**Alpha-2-macroglobulin (yfhM) in Escherichia coli [P76578]**

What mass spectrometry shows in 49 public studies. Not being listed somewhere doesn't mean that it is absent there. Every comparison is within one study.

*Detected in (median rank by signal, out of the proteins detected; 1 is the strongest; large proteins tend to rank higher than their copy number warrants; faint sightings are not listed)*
* cultured cells (Escherichia coli with Escherichia virus T7) [rank 570 of 2700 (1 study)]
* biofilm [rank 720 of 2100 (2 studies, 700 to 740)]
* cultured cells [rank 890 of 1900 (40 studies, middle half 510 to 1000)]
* cultured cells (Escherichia coli with Piromyces finnis) [rank 1100 of 1600 (1 study)]

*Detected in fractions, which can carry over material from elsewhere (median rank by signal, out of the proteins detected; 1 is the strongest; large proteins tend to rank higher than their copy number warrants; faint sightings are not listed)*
* cultured cells, membrane vesicles, gradient fraction 6 [rank 88 of 2000 (1 study)]
* cultured cells, membrane vesicles, gradient fraction 7 [rank 100 of 2000 (1 study)]
* cultured cells, membrane vesicles, gradient fraction 5 [rank 100 of 2000 (1 study)]
* cultured cells, membrane vesicles, gradient fraction 2 [rank 65 of 760 (1 study)]
* cultured cells, membrane vesicles, gradient fraction 3 [rank 100 of 1600 (1 study)]
* cultured cells, membrane vesicles, gradient fraction 4 [rank 110 of 2000 (1 study)]
* cultured cells, membrane vesicles [rank 110 of 1500 (1 study)]
* cultured cells, membrane vesicles, gradient fraction 8 [rank 130 of 2000 (1 study)]
* cultured cells, membranes [rank 130 of 1600 (2 studies, 110 to 150)]
* cultured cells, membrane vesicles, gradient fraction 11 [rank 140 of 1900 (1 study)]
* cultured cells, Tris/Triton X-100-soluble fraction [rank 180 of 820 (1 study)]
* cultured cells, insoluble fraction [rank 530 of 2000 (2 studies, 520 to 540)]

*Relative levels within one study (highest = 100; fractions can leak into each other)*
* fractions of cultured cells: Tris/Triton X-100-soluble fraction 100, Tris/SDS-soluble fraction 37

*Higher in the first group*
* Escherichia coli K-12 MG1655 cells grown in Gutnick minimal medium and nitrogen-starved for 24 h | sdsR deletion vs wild type | 1.4× (n=3)
* engineered formatotrophic Escherichia coli K4 strains carrying the mevalonate pathway plasmid | K4M* strain vs K4e parental strain, during mevalonate production | 1.7× (n=4)
* engineered formatotrophic Escherichia coli K4 strains carrying the mevalonate pathway plasmid | evolved K4Me1 vs K4e parental strain, during mevalonate production | 1.6× (n=4)
* engineered formatotrophic Escherichia coli K4 strains | K4M* strain vs K4e parental strain | 2.1× (n=3)
* engineered formatotrophic Escherichia coli K4 strains | evolved K4Me2 vs K4e parental strain | 1.7× (n=3)
* soluble fraction of E. coli delta metC cells grown in minimal medium to stationary phase | Resc4 expression vs natural metC expression | 1.6× (n=3)

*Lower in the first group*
* Escherichia coli K-12 cells | norvaline added vs no addition, editing-deficient IleRS | 1.5× (n=4)
* Escherichia coli W3110 Δrha cells carrying a rhamnose-inducible expression vector, grown in LB | periplasmic hGH production (Hbp signal peptide) vs empty vector | 2.2× (n=3)
* 20S particles from sucrose gradients of Escherichia coli K-12 cells vs 30S ribosomal particles from sucrose gradients of Escherichia coli K-12 cells | 20S particles vs 30S particles, both in rneΔMTS strain | 6.7× (n=3)
* Escherichia coli K-12 MG1655 cells grown in Gutnick minimal medium and nitrogen-starved for 24 h | hfq deletion vs wild type | 1.7× (n=3)
* Escherichia coli ATCC 25922 grown to early stationary phase in Mueller-Hinton broth | nitroxoline-resistant mutant M10 vs wild type | 1.6× (n=4)
* Escherichia coli ATCC 25922 cells grown in LB to early stationary phase | corramycin (0.125x MIC) vs DMSO | 2× (n=4)
* engineered E. coli strain MX203 cultures | 0.5 mM IPTG vs no IPTG, phaB plasmid | 2.4× (n=3)

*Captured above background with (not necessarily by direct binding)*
* pull-downs from Escherichia coli MG1655 lysate with immobilized DXPS-ABP 1 adducts | DXPS-ABP 1 adduct pull-down vs biotin control | 2.8× (n=3, technical repeats)

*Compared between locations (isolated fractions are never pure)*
* Escherichia coli K-12 MG1655 cells grown in LB to early stationary phase | Tris/Triton X-100-soluble fraction vs Tris-soluble fraction | quantified only in Triton-soluble (n=3)
* Escherichia coli K-12 MG1655 cells grown in LB to early stationary phase | Tris/SDS-soluble fraction vs Tris-soluble fraction | quantified only in SDS-soluble (n=3)